# RNA polymerase ECF-type sigma factor (BT_4250), Bacteroides thetaiotaomicron

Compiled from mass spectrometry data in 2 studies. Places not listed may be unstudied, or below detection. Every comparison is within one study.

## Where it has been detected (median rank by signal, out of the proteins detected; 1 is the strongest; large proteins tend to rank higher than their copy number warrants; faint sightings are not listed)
  cultured cells — #1500 of 2200 (1 study)

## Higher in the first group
  egg-white protein vs glucose as sole carbon source [Bacteroides thetaiotaomicron VPI-5482 cultures in minimal medium]: quantified only in Egg white (n=3)
  mucin vs glucose as sole carbon source [Bacteroides thetaiotaomicron VPI-5482 cultures in minimal medium]: quantified only in Mucin (n=3)
  soy protein vs glucose as sole carbon source [Bacteroides thetaiotaomicron VPI-5482 cultures in minimal medium]: quantified only in Soy protein (n=3)